Mga – MAX gene-associated protein, Mus musculus

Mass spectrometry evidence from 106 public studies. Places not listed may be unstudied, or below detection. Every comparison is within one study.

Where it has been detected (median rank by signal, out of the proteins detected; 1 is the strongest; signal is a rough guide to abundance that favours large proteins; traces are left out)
• Th17 cells — rank 1100 of 6000 (1 study)
• pancreatic cancer cells — rank 1600 of 7100 (1 study)
• MH22a cells — rank 1600 of 6300 (1 study)
• pluripotent stem cells — rank 1700 of 7000 (1 study)
• cortical GFP-negative cells — rank 1700 of 3900 (2 studies)
• embryonic stem cells — rank 1900 of 5200 (21 studies, middle half 1500 to 2600)
• bone marrow inflammatory monocytes — rank 2300 of 6700 (1 study)
• blood progenitor cells — rank 2600 of 8300 (1 study)
• ML-1 cells — rank 2400 of 7000 (1 study)
• lymph node T cells — rank 2400 of 7000 (1 study)
• activated CD4+ T cells — rank 2100 of 4600 (2 studies, 1700 to 2500)
• gastruloids — rank 2200 of 5000 (1 study)
• mast cells — rank 2600 of 6600 (1 study)
• B cells — rank 2700 of 7000 (2 studies, 1200 to 4200)
• E0771 cells — rank 2600 of 6000 (1 study)
• microglia — rank 2800 of 6800 (2 studies, 2500 to 3100)
• CGR8 cells — rank 2700 of 6000 (1 study)
• spinal cord macrophages — rank 3300 of 8400 (1 study)
• spermatogonia — rank 3000 of 5900 (2 studies, 2600 to 3400)
• retinal progenitor cells — rank 2800 of 4700 (1 study)
• Th2 cells — rank 3500 of 7200 (2 studies, 2500 to 4500)
• embryo — rank 3200 of 5700 (1 study)
• head — rank 3200 of 5800 (1 study)
• activated B cells — rank 3800 of 7800 (2 studies, 3200 to 4300)
• naive CD4+ T cells — rank 2900 of 4500 (1 study)
• cytotoxic T cells — rank 3600 of 6800 (3 studies, 3500 to 4100)
• glomeruli — rank 4400 of 9700 (1 study)
• embryonic fibroblasts — rank 4000 of 8000 (2 studies, 3100 to 4900)
• anterior presomitic mesoderm — rank 4000 of 7500 (1 study)
• CD8+ T cells — rank 3800 of 6700 (6 studies, 2400 to 4500)
• striatum — rank 4400 of 7800 (1 study)
• bone marrow-derived macrophages — rank 3900 of 6100 (1 study)
• B16-F10 cells — rank 4300 of 7400 (1 study)
• embryo head — rank 4300 of 7400 (1 study)
• ovary — rank 4500 of 7900 (1 study)
• somites — rank 4400 of 7500 (1 study)
• posterior presomitic mesoderm — rank 4500 of 7400 (1 study)
• CD4+ T cells — rank 4600 of 7200 (4 studies, 3900 to 5200)
• hepatoma cells — rank 5200 of 8600 (1 study)
• Hepa 1-6 cells — rank 5000 of 7800 (1 study)
• colon epithelial cells — rank 5100 of 7700 (1 study)
• MIN6 cells — rank 5300 of 8300 (1 study)
• IMG microglial cells — rank 5400 of 8100 (1 study)
• thymus — rank 5500 of 8000 (1 study)
• brain — rank 6500 of 9400 (1 study)

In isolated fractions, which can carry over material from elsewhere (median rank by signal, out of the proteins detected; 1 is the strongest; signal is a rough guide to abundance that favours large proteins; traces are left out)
• prefrontal cortex, synaptic membranes — rank 310 of 3100 (1 study)
• embryonic stem cells, mitotic chromosomes — rank 330 of 3100 (1 study)
• striatum, synaptic membranes — rank 380 of 3000 (1 study)
• early differentiated embryonic stem cells, chromatin — rank 490 of 4200 (1 study)
• embryonic stem cells, chromatin — rank 460 of 3500 (5 studies, 260 to 590)
• pluripotent stem cells, chromatin — rank 580 of 5600 (1 study)
• hippocampus, synaptic membranes — rank 490 of 2900 (1 study)
• cerebellum, synaptic membranes — rank 510 of 3000 (1 study)
• embryonic stem cells, nuclear extract — rank 570 of 3200 (2 studies, 360 to 780)
• forebrain excitatory neurons, nucleus — rank 470 of 2100 (1 study)
• epiblast stem cells, chromatin — rank 800 of 4000 (1 study)
• embryonic stem cells, nucleus — rank 1100 of 4200 (3 studies, 130 to 1600)

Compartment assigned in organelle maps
• chromatin — E14TG2a cells

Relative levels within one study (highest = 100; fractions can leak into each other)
• fractions of neural stem cells: nucleus 100, whole 21, cytosol 10

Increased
• LPS and IL-4 (24 h) vs naive, in CD19+ B cells sorted from lymph nodes of adult C57BL/6 mice: 1.8x (n=3)
• anti-IgM + IL-4 (40 h) vs naive, in B cells purified from lymph nodes of adult C57BL/6 mice: 1.6x (n=3)
• CD3/CD28 stimulation for 48 h vs not stimulated, Foxk1 knockout, in CD8+ T cells from wild-type mice: 1.7x (n=4)
• CYLD-deficient vs wild-type, day 4 of reprogramming, in mouse embryonic fibroblasts and early iPSC colonies during reprogramming with Yamanaka factors: 1.9x (n=3)
• wild-type Citrobacter rodentium infection vs uninfected, in intestinal epithelial cells isolated from the colon of mice: 1.3x (n=2)

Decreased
• anti-CD40 (40 h) vs naive, in B cells purified from lymph nodes of adult C57BL/6 mice: 2.4x (n=3)
• anti-IgM (40 h) vs naive, in B cells purified from lymph nodes of adult C57BL/6 mice: 1.5x (n=3)
• quizartinib (24 h) vs untreated, in mouse Ba/F3 cells expressing FLT3-ITD with the insertion in the juxtamembrane domain: 1.6x (n=4)
• mTOR inhibitor (5 days) vs normal E4.5, in single pre-implantation mouse embryos: 1.7x (n=4)
• T-cadherin siRNA vs control siRNA, in C2C12 mouse myotubes: 2.6x (n=4)
• C. rodentium-attached vs non-attached cells, wild-type infection at 6 dpi, in EpCAM+ colonic epithelial cells sorted from distal colon of C57BL/6 mice: 1.4x (n=3)
• Ctu1 knockout vs control, both with 50 nM rapamycin, in mouse EPP2 pancreatic cancer cells with doxycycline-induced Cas9: 1.7x (n=5)
• Elp3 knockout vs control, both with 50 nM rapamycin, in mouse EPP2 pancreatic cancer cells with doxycycline-induced Cas9: 1.5x (n=5)
• 96 h vs 0 h, in mouse embryonic stem cell-derived gastruloids: 1.7x (n=3)
• 120 h vs 0 h, in mouse embryonic stem cell-derived gastruloids: 1.6x (n=3)

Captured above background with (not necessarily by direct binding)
• 3xHA-E2F6 pull-down vs control pull-down, in anti-HA pull-downs from nuclear extracts of mouse E14TG2a embryonic stem cells: 70x (n=5)
• CBX7-TAF3 dual reader-BASU pull-down vs nuclear BASU alone, in streptavidin pull-downs of nuclear lysates from mouse embryonic stem cells expressing BASU-tagged constructs: 2.8x (n=4)
• TAF3 reader-BASU pull-down vs nuclear BASU alone, in streptavidin pull-downs of nuclear lysates from mouse embryonic stem cells expressing BASU-tagged constructs: 3.6x (n=4)
• flow-sorted mitotic chromosomes vs mitotic lysate pellet, in mitotic lysate pellet of metaphase-arrested mouse E14Tg2a embryonic stem cells: 4.4x (n=3)
• FLAG-Eif4a2 PTC pull-down vs empty FLAG vector, in anti-FLAG pull-downs from Eif4a2-knockout mouse embryonic stem cells: quantified only in Eif4a2 PTC (n=3)
• H3K9me3-targeted ProtA-Turbo vs IgG-targeted control, in Suv39h wild-type cells, in streptavidin pull-downs after antibody-targeted ProtA-Turbo biotinylation in mouse embryonic stem cells: 2.5x (n=2)
• H3K9me3-targeted ProtA-Turbo vs IgG-targeted control, in Suv39h1/2 double knockout cells, in streptavidin pull-downs after antibody-targeted ProtA-Turbo biotinylation in mouse embryonic stem cells: 2.4x (n=3)
• Flag-SUZ12-L pull-down vs untagged Suz12 knockout, in anti-FLAG pull-downs from nuclear extracts of mouse embryonic stem cells: quantified only in SUZ12-L rescue (n=3)
• Flag-SUZ12-S pull-down vs untagged Suz12 knockout, in anti-FLAG pull-downs from nuclear extracts of mouse embryonic stem cells: quantified only in SUZ12-S rescue (n=3)
• KLF5 antibody pull-down vs IgG control, in anti-KLF5 and control IgG immunoprecipitations from mouse E14 embryonic stem cells: quantified only in ESC KLF5 (n=3)
• BIN1 isoform 1-TurboID vs cytosolic TurboID proximity labeling, in streptavidin pull-downs of TurboID-biotinylated proteins from mouse N2a neuroblastoma cells stably expressing TurboID, labelled with 50 µM biotin for 30 min: 3.8x (n=3)
• MCM2-TurboID pull-down vs control, in streptavidin pull-downs of biotinylated proteins from S-phase synchronized mouse NIH3T3 cells: quantified only in MCM2 (n=2)
• POLE3-TurboID pull-down vs control, in streptavidin pull-downs of biotinylated proteins from S-phase synchronized mouse NIH3T3 cells: quantified only in POLE3 (n=2)
• POLE4-TurboID pull-down vs control, in streptavidin pull-downs of biotinylated proteins from S-phase synchronized mouse NIH3T3 cells: quantified only in POLE4 (n=2)
• KLF5 antibody pull-down vs IgG control, in anti-KLF5 and control IgG immunoprecipitations from mouse trophoblast stem cells: quantified only in TSC KLF5 (n=3)

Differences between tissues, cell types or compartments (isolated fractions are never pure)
• GFP-positive interneurons vs GFP-negative cells, both from sham mice, in Mus musculus: 3x lower (n=6)
• BFP-positive vs reporter-negative cells, in FACS-sorted cells from mouse embryonic stem cell-derived gastruloids: 1.6x higher (n=3)
• nucleus vs whole cell input, in mouse neural stem cells: 4.8x higher (n=4)
• nucleus vs cytosol, in mouse neural stem cells: 10x higher (n=4)

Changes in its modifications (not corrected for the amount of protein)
• S1407 phosphorylation (A2AWL7): ruxolitinib and EPO vs EPO alone, wild-type JAK2, in mouse Ba/F3 pro-B cells expressing JAK2: 2.3x higher (n=4)
• S1415 phosphorylation (A2AWL7): ruxolitinib and EPO vs EPO alone, wild-type JAK2, in mouse Ba/F3 pro-B cells expressing JAK2: 3x higher (n=4)
• S1415 phosphorylation (A2AWL7): HBSS starvation (1 h) vs fed DMEM, in ULK1-re-expressing cells, in ULK1/ULK2 double knockout mouse embryonic fibroblasts: 3.3x lower (n=5)
• S1450 phosphorylation (A2AWL7): 72 h of epiblast-like cell induction vs untreated, in mouse embryonic stem cells (E14TG2a) differentiated towards epiblast-like cells: 3.1x lower (n=4)
• S1450 phosphorylation (A2AWL7): etoposide (0.5 µM, 4 h) vs untreated, in mouse embryonic stem cells grown in SILAC medium: 1.6x lower (n=2)
• S2067 phosphorylation (A2AWL7): 1-NM-PP1 vs DMSO pretreatment, both with 4OHT induction, in Erk1-knockout, Erk2-null mouse embryonic stem cells expressing analogue-sensitive Erk2 Q103A and inducible cRAF-ErT2: 1.4x higher (n=3)
• S2067 phosphorylation (UID8003): 0.1 Gy X-rays vs unirradiated, 0.5 h after irradiation, in mouse IB10 embryonic stem cells: 1.7x higher (n=6)
• S277 phosphorylation (A2AWL7): 4OHT induction of cRAF-ErT2 (2 h) vs non-induced, both with DMSO, in Erk1-knockout, Erk2-null mouse embryonic stem cells expressing analogue-sensitive Erk2 Q103A and inducible cRAF-ErT2: 2.4x higher (n=3)
• S283 phosphorylation (A2AWL7): 4OHT induction of cRAF-ErT2 (2 h) vs non-induced, both with DMSO, in Erk1-knockout, Erk2-null mouse embryonic stem cells expressing analogue-sensitive Erk2 Q103A and inducible cRAF-ErT2: 1.5x lower (n=3)
• S2837 phosphorylation (A2AWL7): 4OHT induction of cRAF-ErT2 (2 h) vs non-induced, both with DMSO, in Erk1-knockout, Erk2-null mouse embryonic stem cells expressing analogue-sensitive Erk2 Q103A and inducible cRAF-ErT2: 2.2x higher (n=3)
• S2849 phosphorylation (A2AWL7): 1-NM-PP1 vs DMSO pretreatment, both with 4OHT induction, in Erk1-knockout, Erk2-null mouse embryonic stem cells expressing analogue-sensitive Erk2 Q103A and inducible cRAF-ErT2: 1.6x higher (n=3)
• S352 phosphorylation (A2AWL7): pilocarpine-induced status epilepticus vs mock treatment, both 4 h after, diazepam given to both, in hippocampus of adult male C57BL/6N mice: 1.4x lower (n=4)
• S448 phosphorylation (A2AWL7): 4OHT induction of cRAF-ErT2 (2 h) vs non-induced, both with DMSO, in Erk1-knockout, Erk2-null mouse embryonic stem cells expressing analogue-sensitive Erk2 Q103A and inducible cRAF-ErT2: 1.6x higher (n=3)
• S448 phosphorylation (A2AWL7): 1-NM-PP1 vs DMSO pretreatment, both with 4OHT induction, in Erk1-knockout, Erk2-null mouse embryonic stem cells expressing analogue-sensitive Erk2 Q103A and inducible cRAF-ErT2: 1.6x lower (n=3)
• S52 and/or S56 phosphorylation (A2AWL7): HBSS starvation (1 h) vs fed DMEM, in ULK1-re-expressing cells, in ULK1/ULK2 double knockout mouse embryonic fibroblasts: 4.5x higher (n=5)
• S604 phosphorylation (A2AWL7): MEK inhibitor vs DMSO, in mouse Ba/F3 pro-B cells expressing JAK2 V617F: quantified only in DMSO (n=4)
• S604 phosphorylation (A2AWL7): Ybx1 shRNA knockdown vs non-targeting shRNA, in mouse Ba/F3 pro-B cells expressing JAK2 V617F: 3.3x higher (n=4)
• S921 phosphorylation (A2AWL7): Ybx1 shRNA knockdown vs non-targeting shRNA, in mouse Ba/F3 pro-B cells expressing JAK2 V617F: 1.6x lower (n=4)
• S921 phosphorylation (A2AWL7): etoposide (0.5 µM, 4 h) vs untreated, in mouse embryonic stem cells grown in SILAC medium: 1.7x lower (n=2)
• T1409 phosphorylation (A2AWL7): ruxolitinib and EPO vs EPO alone, wild-type JAK2, in mouse Ba/F3 pro-B cells expressing JAK2: 2.3x higher (n=4)
• T1409 phosphorylation (A2AWL7): HBSS starvation (1 h) vs fed DMEM, in ULK1-re-expressing cells, in ULK1/ULK2 double knockout mouse embryonic fibroblasts: 2.8x higher (n=5)
• T1409 phosphorylation (UID129304): 0.1 Gy X-rays vs unirradiated, 5 min after irradiation, in mouse IB10 embryonic stem cells: 5x lower (n=6)
• T1409 phosphorylation (UID129304): 1 Gy X-rays vs unirradiated, 5 min after irradiation, in mouse IB10 embryonic stem cells: 5.7x lower (n=6)
• T1409 phosphorylation (UID129304): 0.1 Gy X-rays vs unirradiated, 0.5 h after irradiation, in mouse IB10 embryonic stem cells: 10x lower (n=6)
• T1409 phosphorylation (UID129304): 1 Gy X-rays vs unirradiated, 0.5 h after irradiation, in mouse IB10 embryonic stem cells: 11x lower (n=6)
• T1409 phosphorylation (UID129304): 1 Gy X-rays vs unirradiated, 4 h after irradiation, in mouse IB10 embryonic stem cells: 2.8x lower (n=6)
• T607 phosphorylation (A2AWL7): Fgfr2 lacking exon 18 overexpression vs GFP, in mouse NMuMG mammary epithelial cells stably expressing the indicated construct: quantified only in GFP control (n=4)